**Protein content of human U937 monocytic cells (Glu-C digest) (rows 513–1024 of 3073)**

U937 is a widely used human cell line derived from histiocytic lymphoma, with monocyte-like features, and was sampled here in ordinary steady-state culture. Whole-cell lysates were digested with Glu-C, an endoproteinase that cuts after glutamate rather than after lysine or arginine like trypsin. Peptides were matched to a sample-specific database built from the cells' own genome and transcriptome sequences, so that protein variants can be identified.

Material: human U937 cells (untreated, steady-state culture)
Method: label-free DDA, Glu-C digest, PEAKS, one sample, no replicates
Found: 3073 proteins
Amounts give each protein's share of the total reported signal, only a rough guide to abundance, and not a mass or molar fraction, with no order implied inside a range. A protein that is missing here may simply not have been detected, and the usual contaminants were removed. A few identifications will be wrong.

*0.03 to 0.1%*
ACADM Medium-chain specific acyl-CoA dehydrogenase, mitochondrial
APMAP Adipocyte plasma membrane-associated protein
ARGLU1 Arginine and glutamate-rich protein 1
BAG6 Large proline-rich protein BAG6
BANF1 Barrier-to-autointegration factor
BAZ1B Tyrosine-protein kinase BAZ1B
DNAJC7 DnaJ homolog subfamily C member 7
EFTUD2 116 kDa U5 small nuclear ribonucleoprotein component
FDPS Farnesyl pyrophosphate synthase
FERMT3 Fermitin family homolog 3
GALK1 Galactokinase
HSPA4 Heat shock 70 kDa protein 4
IMPDH1 Inosine-5'-monophosphate dehydrogenase 1
INO80C INO80 complex subunit C
MCM5 DNA replication licensing factor MCM5
PSMA3 Proteasome subunit alpha type-3
PSMD11 26S proteasome non-ATPase regulatory subunit 11
PSMD6 26S proteasome non-ATPase regulatory subunit 6
PTMA Prothymosin alpha
PYM1 Partner of Y14 and mago
RAB10 Ras-related protein Rab-10
RAB7A Ras-related protein Rab-7a
RAC1 Ras-related C3 botulinum toxin substrate 1
RSL1D1 Ribosomal L1 domain-containing protein 1
RTRAF RNA transcription, translation and transport factor protein
SMC3 Structural maintenance of chromosomes protein 3
SSR2 Translocon-associated protein subunit beta
TARS1 Threonine--tRNA ligase 1, cytoplasmic
UCHL3 Ubiquitin carboxyl-terminal hydrolase isozyme L3
UQCRH Cytochrome b-c1 complex subunit 6, mitochondrial
VDAC3 Non-selective voltage-gated ion channel VDAC3
WAS Actin nucleation-promoting factor WAS
XPNPEP1 Xaa-Pro aminopeptidase 1

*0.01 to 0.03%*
ACADSB Short/branched chain specific acyl-CoA dehydrogenase, mitochondrial
ACBD3 Golgi resident protein GCP60
ACO2 Aconitate hydratase, mitochondrial
ACSL3 Fatty acid CoA ligase Acsl3
ACSL4 Long-chain-fatty-acid--CoA ligase 4
ACTN4 Alpha-actinin-4
ACTR1A Alpha-centractin
ACTR2 Actin-related protein 2
ADA Adenosine deaminase
ADGRE5 Adhesion G protein-coupled receptor E5
ADI1 Acireductone dioxygenase
ADK Adenosine kinase
ADPRS ADP-ribosylhydrolase ARH3
ADRM1 Proteasomal ubiquitin receptor ADRM1
ADSS2 Adenylosuccinate synthetase isozyme 2
AFG3L2 Mitochondrial inner membrane m-AAA protease component AFG3L2
AHCTF1 Protein ELYS
AIMP1 Aminoacyl tRNA synthase complex-interacting multifunctional protein 1
AIP AH receptor-interacting protein
ALDH1B1 Aldehyde dehydrogenase X, mitochondrial
ALDH9A1 4-trimethylaminobutyraldehyde dehydrogenase
ANPEP Aminopeptidase N
ANXA1 Annexin A1
ANXA5 Annexin A5
ANXA6 Annexin A6
ANXA7 Annexin A7
AP2B1 AP-2 complex subunit beta
AP3S1 AP-3 complex subunit sigma-1
APRT Adenine phosphoribosyltransferase
ARFGAP2 ADP-ribosylation factor GTPase-activating protein 2
ARHGAP1 Rho GTPase-activating protein 1
ARHGAP45 Rho GTPase-activating protein 45
ARHGEF1 Rho guanine nucleotide exchange factor 1
ARID3A AT-rich interactive domain-containing protein 3A
ASAH1 Acid ceramidase
ATP1B3 Sodium/potassium-transporting ATPase subunit beta-3
ATP2A2 Sarcoplasmic/endoplasmic reticulum calcium ATPase 2
ATP2A3 Sarcoplasmic/endoplasmic reticulum calcium ATPase 3
ATP5F1C ATP synthase F(1) complex subunit gamma, mitochondrial
ATP5IF1 ATPase inhibitor, mitochondrial
ATP5PB ATP synthase peripheral stalk subunit b, mitochondrial
ATP5PD ATP synthase peripheral stalk subunit d, mitochondrial
ATP6V1A V-type proton ATPase catalytic subunit A
ATP6V1B2 V-type proton ATPase subunit B, brain isoform
BAG2 BAG family molecular chaperone regulator 2
BCAS2 Pre-mRNA-splicing factor SPF27
BCLAF1 Bcl-2-associated transcription factor 1
BYSL Bystin
BZW2 eIF5-mimic protein 1
CAPZA1 F-actin-capping protein subunit alpha-1
CAPZA2 F-actin-capping protein subunit alpha-2
CBX1 Chromobox protein homolog 1
CCDC12 Coiled-coil domain-containing protein 12
CCDC22 Coiled-coil domain-containing protein 22
CCDC43 Coiled-coil domain-containing protein 43
CD93 Complement component C1q receptor
CD99 CD99 antigen
CDKN2AIP CDKN2A-interacting protein
CENPF Centromere protein F
CERS2 Ceramide synthase 2
CHCHD4 Mitochondrial intermembrane space import and assembly protein 40
CHERP Calcium homeostasis endoplasmic reticulum protein
CHMP4B Charged multivesicular body protein 4b
CHMP5 Charged multivesicular body protein 5
CHMP6 Charged multivesicular body protein 6
CHORDC1 Cysteine and histidine-rich domain-containing protein 1
CKAP4 Cytoskeleton-associated protein 4
CKAP5 Cytoskeleton-associated protein 5
CLNS1A Methylosome subunit pICln
CLPP ATP-dependent Clp protease proteolytic subunit, mitochondrial
CLTA Clathrin light chain A
CLUH Clustered mitochondria protein homolog
CNPY2 Protein canopy homolog 2
CNPY3 Protein canopy homolog 3
COMMD1 COMM domain-containing protein 1
COMT Catechol O-methyltransferase
COPE Coatomer subunit epsilon
COPS3 COP9 signalosome complex subunit 3
COPS5 COP9 signalosome complex subunit 5
COPZ1 Coatomer subunit zeta-1
COQ9 Ubiquinone biosynthesis protein COQ9, mitochondrial
COX17 Cytochrome c oxidase copper chaperone
CPNE1 Copine-1
CPSF1 Cleavage and polyadenylation specificity factor subunit 1
CPSF6 Cleavage and polyadenylation specificity factor subunit 6
CSK Tyrosine-protein kinase CSK
CSTF2 Cleavage stimulation factor subunit 2
CTSA Lysosomal protective protein
CUEDC2 CUE domain-containing protein 2
CYB5B Cytochrome b5 type B
CYCS Cytochrome c
CYRIB CYFIP-related Rac1 interactor B
CZIB CXXC motif containing zinc binding protein
DAZAP1 DAZ-associated protein 1
DCTN1 Dynactin subunit 1
DCTN3 Dynactin subunit 3
DDX42 ATP-dependent RNA helicase DDX42
DDX46 Probable ATP-dependent RNA helicase DDX46
DDX6 Probable ATP-dependent RNA helicase DDX6
DEF6 Differentially expressed in FDCP 6 homolog
DEK Protein DEK
DENND3 DENN domain-containing protein 3
DIAPH1 Protein diaphanous homolog 1
DIS3 Exosome complex exonuclease RRP44
DNAJA1 DnaJ homolog subfamily A member 1
DNAJA2 DnaJ homolog subfamily A member 2
DNAJB1 DnaJ homolog subfamily B member 1
DNAJC2 DnaJ homolog subfamily C member 2
DNPEP Aspartyl aminopeptidase
DNPH1 5-hydroxymethyl-dUMP N-hydrolase
DPYSL4 Dihydropyrimidinase-related protein 4
DRG1 Developmentally-regulated GTP-binding protein 1
DTD1 D-aminoacyl-tRNA deacylase 1
DYNC2H1 Cytoplasmic dynein 2 heavy chain 1
DYNLL1 Dynein light chain 1, cytoplasmic
ECI2 Enoyl-CoA delta isomerase 2
ECPAS Proteasome adapter and scaffold protein ECM29
EDC4 Enhancer of mRNA-decapping protein 4
EDF1 Endothelial differentiation-related factor 1
EEA1 Early endosome antigen 1
EFL1 Elongation factor-like GTPase 1
EHMT2 Histone-lysine N-methyltransferase EHMT2
EIF2A Eukaryotic translation initiation factor 2A
EIF2S3 Eukaryotic translation initiation factor 2 subunit 3
EIF3D Eukaryotic translation initiation factor 3 subunit D
EIF3H Eukaryotic translation initiation factor 3 subunit H
EIF3L Eukaryotic translation initiation factor 3 subunit L
EIF3M Eukaryotic translation initiation factor 3 subunit M
EIF4A2 Eukaryotic initiation factor 4A-II
ELANE Neutrophil elastase
ELAVL1 ELAV-like protein 1
ELOB Elongin-B
ERH Enhancer of rudimentary homolog
ERLIN2 Erlin-2
ERO1A ERO1-like protein alpha
ERP44 Endoplasmic reticulum resident protein 44
ETF1 Eukaryotic peptide chain release factor subunit 1
ETFB Electron transfer flavoprotein subunit beta
EXOSC1 Exosome complex component CSL4
FAF2 FAS-associated factor 2
FANCI Fanconi anemia group I protein
FARSA Phenylalanine--tRNA ligase alpha subunit
FHL3 Four and a half LIM domains protein 3
FLOT1 Flotillin-1
FLOT2 Flotillin-2
FLYWCH2 FLYWCH family member 2
FUBP3 Far upstream element-binding protein 3
FUS RNA-binding protein FUS
GAA Lysosomal alpha-glucosidase
GADD45GIP1 Large ribosomal subunit protein mL64
GALE UDP-glucose 4-epimerase
GBE1 1,4-alpha-glucan-branching enzyme
GCN1 Stalled ribosome sensor GCN1
GCSH Glycine cleavage system H protein, mitochondrial
GEMIN5 Gem-associated protein 5
GFUS GDP-L-fucose synthase
GGCT Gamma-glutamylcyclotransferase
GLG1 Golgi apparatus protein 1
GM2A Ganglioside GM2 activator
GNL3 Guanine nucleotide-binding protein-like 3
GOLPH3 Golgi phosphoprotein 3
GOT2 Aspartate aminotransferase, mitochondrial
GRK2 Beta-adrenergic receptor kinase 1
GRPEL1 GrpE protein homolog 1, mitochondrial
GRWD1 Glutamate-rich WD repeat-containing protein 1
GSS Glutathione synthetase
GSTK1 Glutathione S-transferase kappa 1
H1-10 Histone H1.10
H1-3 Histone H1.3
H1-5 Histone H1.5
HADHB Trifunctional enzyme subunit beta, mitochondrial
HARS1 Histidine--tRNA ligase, cytoplasmic
HAT1 Histone acetyltransferase type B catalytic subunit
HDAC1 Histone deacetylase 1
HDAC2 Histone deacetylase 2
HDGFL2 Hepatoma-derived growth factor-related protein 2
HEBP1 Heme-binding protein 1
HEBP2 Heme-binding protein 2
HEXA Beta-hexosaminidase subunit alpha
HEXB Beta-hexosaminidase subunit beta
HGS Hepatocyte growth factor-regulated tyrosine kinase substrate
HIBADH 3-hydroxyisobutyrate dehydrogenase, mitochondrial
HIGD2A HIG1 domain family member 2A, mitochondrial
HINT1 Adenosine 5'-monophosphoramidase HINT1
HIRIP3 HIRA-interacting protein 3
HK2 Hexokinase-2
HMGB3 High mobility group protein B3
HMGCL Hydroxymethylglutaryl-CoA lyase, mitochondrial
HMGCS1 Hydroxymethylglutaryl-CoA synthase, cytoplasmic
HNRNPUL1 Heterogeneous nuclear ribonucleoprotein U-like protein 1
HPRT1 Hypoxanthine-guanine phosphoribosyltransferase
HS1BP3 HCLS1-binding protein 3
HSPA14 Heat shock 70 kDa protein 14
HTATSF1 17S U2 SnRNP complex component HTATSF1
ICAM1 Intercellular adhesion molecule 1
IDE Insulin-degrading enzyme
IDH3A Isocitrate dehydrogenase [NAD] subunit alpha, mitochondrial
IDH3B Isocitrate dehydrogenase [NAD] subunit beta, mitochondrial
IDH3G Isocitrate dehydrogenase [NAD] subunit gamma, mitochondrial
IGBP1 Immunoglobulin-binding protein 1
IGF2BP2 Insulin-like growth factor 2 mRNA-binding protein 2
IGF2BP3 Insulin-like growth factor 2 mRNA-binding protein 3
IGF2R Cation-independent mannose-6-phosphate receptor
IK Protein Red
IL2RG Cytokine receptor common subunit gamma
ILF3 Interleukin enhancer-binding factor 3
ITGA4 Integrin alpha-4
ITGAL Integrin alpha-L
ITPA Inosine triphosphate pyrophosphatase
KBTBD11 Kelch repeat and BTB domain-containing protein 11
KDM1A Lysine-specific histone demethylase 1A
KIF2C Kinesin-like protein KIF2C
KIF4A Chromosome-associated kinesin KIF4A
KIF5B Kinesin-1 heavy chain
KPNA2 Importin subunit alpha-1
KPNA3 Importin subunit alpha-4
KRI1 Protein KRI1 homolog
LAMP2 Lysosome-associated membrane glycoprotein 2
LAP3 Cytosol aminopeptidase
LASP1 LIM and SH3 domain protein 1
LRPAP1 Alpha-2-macroglobulin receptor-associated protein
LRRC47 Leucine-rich repeat-containing protein 47
LSM14A Protein LSM14 homolog A
LSM7 U6 snRNA-associated Sm-like protein LSm7
LSP1 Lymphocyte-specific protein 1
LTV1 Protein LTV1 homolog
LYAR Cell growth-regulating nucleolar protein
LYPLA1 Acyl-protein thioesterase 1
MAGOH Protein mago nashi homolog
MAP2K1 Dual specificity mitogen-activated protein kinase kinase 1
MAP7D3 MAP7 domain-containing protein 3
MAPRE1 Microtubule-associated protein RP/EB family member 1
MARS1 Methionine--tRNA ligase, cytoplasmic
MCCC1 Methylcrotonoyl-CoA carboxylase subunit alpha, mitochondrial
MDC1 Mediator of DNA damage checkpoint protein 1
MECP2 Methyl-CpG-binding protein 2
MIF Macrophage migration inhibitory factor
MKI67 Proliferation marker protein Ki-67
MPHOSPH10 U3 small nucleolar ribonucleoprotein protein MPP10
MRC2 C-type mannose receptor 2
MRPL12 Large ribosomal subunit protein bL12m
MRPL44 Large ribosomal subunit protein mL44
MRPS26 Small ribosomal subunit protein mS26
MT-CO2 Cytochrome c oxidase subunit 2
MTA2 Metastasis-associated protein MTA2
MTREX Exosome RNA helicase MTR4
MYBBP1A Myb-binding protein 1A
MYO1F Unconventional myosin-If
MYO1G Unconventional myosin-Ig
NAMPT Nicotinamide phosphoribosyltransferase
NAPA Alpha-soluble NSF attachment protein
NAPRT Nicotinate phosphoribosyltransferase
NCBP2 Nuclear cap-binding protein subunit 2
NDUFV3 NADH dehydrogenase [ubiquinone] flavoprotein 3, mitochondrial
NENF Neudesin
NIBAN1 Protein Niban 1
NIPBL Nipped-B-like protein
NKRF NF-kappa-B-repressing factor
NNT NAD(P) transhydrogenase, mitochondrial
NOC4L Nucleolar complex protein 4 homolog
NOL7 U3 small nucleolar RNA-associated protein NOL7
NOP2 28S rRNA (cytosine(4447)-C(5))-methyltransferase
NOP53 Ribosome biogenesis protein NOP53
NOP58 Nucleolar protein 58
NSDHL Sterol-4-alpha-carboxylate 3-dehydrogenase, decarboxylating
NSFL1C NSFL1 cofactor p47
NT5C2 Cytosolic purine 5'-nucleotidase
NUCB2 Nucleobindin-2
NUDT1 Oxidized purine nucleoside triphosphate hydrolase
NUP155 Nuclear pore complex protein Nup155
NUP54 Nucleoporin p54
NUP62 Nuclear pore glycoprotein p62
NUP93 Nuclear pore complex protein Nup93
OAT Ornithine aminotransferase, mitochondrial
OCIAD1 OCIA domain-containing protein 1
OGFR Opioid growth factor receptor
OXCT1 Succinyl-CoA:3-ketoacid coenzyme A transferase 1, mitochondrial
OXSR1 Serine/threonine-protein kinase OSR1
PA2G4 Proliferation-associated protein 2G4
PAK2 Serine/threonine-protein kinase PAK 2
PDCD11 Protein RRP5 homolog
PDHB Pyruvate dehydrogenase E1 component subunit beta, mitochondrial
PDS5B Sister chromatid cohesion protein PDS5 homolog B
PDXDC1 Pyridoxal-dependent decarboxylase domain-containing protein 1
PDXK Pyridoxal kinase
PECAM1 Platelet endothelial cell adhesion molecule
PEPD Xaa-Pro dipeptidase
PEX14 Peroxisomal membrane protein PEX14
PEX19 Peroxisomal biogenesis factor 19
PFDN4 Prefoldin subunit 4
PGAM1 Phosphoglycerate mutase 1
PIH1D1 PIH1 domain-containing protein 1
PIK3R4 Phosphoinositide 3-kinase regulatory subunit 4
PLCG2 1-phosphatidylinositol 4,5-bisphosphate phosphodiesterase gamma-2
PLPBP Pyridoxal phosphate homeostasis protein
POLD1 DNA polymerase delta catalytic subunit
POLE3 DNA polymerase epsilon subunit 3
POLR1D DNA-directed RNA polymerases I and III subunit RPAC2
POLR1E DNA-directed RNA polymerase I subunit RPA49
POLR1G DNA-directed RNA polymerase I subunit RPA34
POLR2A DNA-directed RNA polymerase II subunit RPB1
PPIF Peptidyl-prolyl cis-trans isomerase F, mitochondrial
PPIH Peptidyl-prolyl cis-trans isomerase H
PPP5C Serine/threonine-protein phosphatase 5
PPT1 Palmitoyl-protein thioesterase 1
PRKCB Protein kinase C beta type
PRP4K Serine/threonine-protein kinase PRP4 homolog
PRPSAP2 Phosphoribosyl pyrophosphate synthase-associated protein 2
PSAT1 Phosphoserine aminotransferase
PSD4 PH and SEC7 domain-containing protein 4
PSMC6 26S proteasome regulatory subunit 10B
PSMD12 26S proteasome non-ATPase regulatory subunit 12
PSMD5 26S proteasome non-ATPase regulatory subunit 5
PSMD7 26S proteasome non-ATPase regulatory subunit 7
PSME2 Proteasome activator complex subunit 2
PSME3 Proteasome activator complex subunit 3
PSPC1 Paraspeckle component 1
PTPN1 Tyrosine-protein phosphatase non-receptor type 1
PUS1 Pseudouridylate synthase 1 homolog
PXK PX domain-containing protein kinase-like protein
PYCARD Apoptosis-associated speck-like protein containing a CARD
PYGL Glycogen phosphorylase, liver form
QRICH1 Transcriptional regulator QRICH1
RAB5A Ras-related protein Rab-5A
RAD21 Double-strand-break repair protein rad21 homolog
RALA Ras-related protein Ral-A
RARS1 Arginine--tRNA ligase, cytoplasmic
RASAL3 RAS protein activator like-3
RAVER1 Ribonucleoprotein PTB-binding 1
RBBP4 Histone-binding protein RBBP4
RBM3 RNA-binding protein 3
RBMX2 RNA-binding motif protein, X-linked 2
RCN2 Reticulocalbin-2
RDX Radixin
RECQL ATP-dependent DNA helicase Q1
RFC1 Replication factor C subunit 1
RFC2 Replication factor C subunit 2
RFC3 Replication factor C subunit 3
RIF1 Telomere-associated protein RIF1
RNF114 E3 ubiquitin-protein ligase RNF114
RNF126 E3 ubiquitin-protein ligase RNF126
RNF20 E3 ubiquitin-protein ligase BRE1A
ROCK2 Rho-associated protein kinase 2
RP2 Protein XRP2
RPA2 Replication protein A 32 kDa subunit
RPA3 Replication protein A 14 kDa subunit
RPAP3 RNA polymerase II-associated protein 3
RPL10 Large ribosomal subunit protein uL16
RPL24 Large ribosomal subunit protein eL24
RPL31 Large ribosomal subunit protein eL31
RPS27L Ribosomal protein eS27-like
RPS6KA1 Ribosomal protein S6 kinase alpha-1
RPUSD2 Pseudouridylate synthase RPUSD2
RRS1 Ribosome biogenesis regulatory protein homolog
RTN4 Reticulon-4
SAFB2 Scaffold attachment factor B2
SAR1A Small COPII coat GTPase SAR1A
SARS1 Serine--tRNA ligase, cytoplasmic
SART1 U4/U6.U5 tri-snRNP-associated protein 1
SART3 Spliceosome associated factor 3, U4/U6 recycling protein
SATB1 DNA-binding protein SATB1
SBDS Ribosome maturation protein SBDS
SCCPDH Saccharopine dehydrogenase-like oxidoreductase
SDF4 45 kDa calcium-binding protein
SDHA Succinate dehydrogenase [ubiquinone] flavoprotein subunit, mitochondrial
SEC61A1 Protein transport protein Sec61 subunit alpha isoform 1
SELENOH Selenoprotein H
SEPTIN7 Septin-7
SF3B5 Splicing factor 3B subunit 5
SF3B6 Splicing factor 3B subunit 6
SGTA Small glutamine-rich tetratricopeptide repeat-containing protein alpha
SH3KBP1 SH3 domain-containing kinase-binding protein 1
SIGLEC5 Sialic acid-binding Ig-like lectin 5
SLC16A1 Monocarboxylate transporter 1
SLC16A3 Monocarboxylate transporter 4
SLC1A4 Neutral amino acid transporter A
SLC7A5 Large neutral amino acids transporter small subunit 1
SLIRP SRA stem-loop-interacting RNA-binding protein, mitochondrial
SMCHD1 Structural maintenance of chromosomes flexible hinge domain-containing protein 1
SMNDC1 Survival of motor neuron-related-splicing factor 30
SMS Spermine synthase
SNAP29 Synaptosomal-associated protein 29
SNRPD3 Small nuclear ribonucleoprotein Sm D3
SNRPF Small nuclear ribonucleoprotein F
SNW1 SNW domain-containing protein 1
SNX1 Sorting nexin-1
SNX5 Sorting nexin-5
SNX6 Sorting nexin-6
SORD Sorbitol dehydrogenase
SPART Spartin
SPC25 Kinetochore protein Spc25
SPEN Msx2-interacting protein
SREK1 Splicing regulatory glutamine/lysine-rich protein 1
SRI Sorcin
SRM Spermidine synthase
SRP14 Signal recognition particle 14 kDa protein
SRP72 Signal recognition particle subunit SRP72
SRRM1 Serine/arginine repetitive matrix protein 1
SRSF10 Serine/arginine-rich splicing factor 10
SRSF4 Serine/arginine-rich splicing factor 4
SRSF5 Serine/arginine-rich splicing factor 5
SSNA1 Microtubule nucleation factor SSNA1
SSR1 Translocon-associated protein subunit alpha
STK10 Serine/threonine-protein kinase 10
STK26 Serine/threonine-protein kinase 26
SUB1 Activated RNA polymerase II transcriptional coactivator p15
SUCLA2 Succinate--CoA ligase [ADP-forming] subunit beta, mitochondrial
SUCLG1 Succinate--CoA ligase [ADP/GDP-forming] subunit alpha, mitochondrial
SUCLG2 Succinate--CoA ligase [GDP-forming] subunit beta, mitochondrial
SUGT1 Protein SGT1 homolog
SUN2 SUN domain-containing protein 2
SURF6 Surfeit locus protein 6
SUZ12 Polycomb protein SUZ12
SWAP70 Switch-associated protein 70
SYAP1 Synapse-associated protein 1
TACC3 Transforming acidic coiled-coil-containing protein 3
TAF15 TATA-binding protein-associated factor 2N
TBRG4 FAST kinase domain-containing protein 4
TCERG1 Transcription elongation regulator 1
TECR Very-long-chain enoyl-CoA reductase
TFAM Transcription factor A, mitochondrial
THOP1 Thimet oligopeptidase
THUMPD1 THUMP domain-containing protein 1
THUMPD3 tRNA (guanine(6)-N(2))-methyltransferase THUMP3
TIMM8A Mitochondrial import inner membrane translocase subunit Tim8 A
TIPRL TIP41-like protein
TM9SF2 Transmembrane 9 superfamily member 2
TM9SF4 Transmembrane 9 superfamily member 4
TMED10 Transmembrane emp24 domain-containing protein 10
TMED4 Transmembrane emp24 domain-containing protein 4
TMED9 Transmembrane emp24 domain-containing protein 9
TMEM109 Voltage-gated monoatomic cation channel TMEM109
TMOD3 Tropomodulin-3
TMPO Lamina-associated polypeptide 2, isoform alpha
TOMM20 Mitochondrial import receptor subunit TOM20 homolog
TOMM34 Mitochondrial import receptor subunit TOM34
TOMM40 Mitochondrial import receptor subunit TOM40 homolog
TOP3B DNA topoisomerase 3-beta-1
TOR1AIP2 Torsin-1A-interacting protein 2
TPX2 Targeting protein for Xklp2
TRIM25 E3 ubiquitin/ISG15 ligase TRIM25
TSN Translin
TSNAX Translin-associated protein X
TTN Titin
TUBA1C Tubulin alpha-1C chain
TUBA4A Tubulin alpha-4A chain
TWF2 Twinfilin-2
U2AF1 Splicing factor U2AF 35 kDa subunit
U2SURP U2 snRNP-associated SURP motif-containing protein
UBA5 Ubiquitin-like modifier-activating enzyme 5
UBE2I SUMO-conjugating enzyme UBC9
UBE2M NEDD8-conjugating enzyme Ubc12
UBQLN1 Ubiquilin-1
UBR7 Putative E3 ubiquitin-protein ligase UBR7
UBTF Nucleolar transcription factor 1
UGGT1 UDP-glucose:glycoprotein glucosyltransferase 1
UMPS Uridine 5'-monophosphate synthase
UPF1 Regulator of nonsense transcripts 1
UQCRC2 Cytochrome b-c1 complex subunit 2, mitochondrial
USO1 General vesicular transport factor p115
USP10 Ubiquitin carboxyl-terminal hydrolase 10
USP7 Ubiquitin carboxyl-terminal hydrolase 7
UTP6 U3 small nucleolar RNA-associated protein 6 homolog
VAV1 Proto-oncogene vav
VBP1 Prefoldin subunit 3
VPS26A Vacuolar protein sorting-associated protein 26A
VPS35 Vacuolar protein sorting-associated protein 35
VPS45 Vacuolar protein sorting-associated protein 45
VRK1 Serine/threonine-protein kinase VRK1
WARS1 Tryptophan--tRNA ligase, cytoplasmic
WBP11 WW domain-binding protein 11
WDR77 Methylosome protein WDR77
XPO7 Exportin-7
XRCC1 DNA repair protein XRCC1
YWHAZ 14-3-3 protein zeta/delta
YY1 Transcriptional repressor protein YY1
ZC3H15 Zinc finger CCCH domain-containing protein 15
ZC3H18 Zinc finger CCCH domain-containing protein 18
ZNF638 Zinc finger protein 638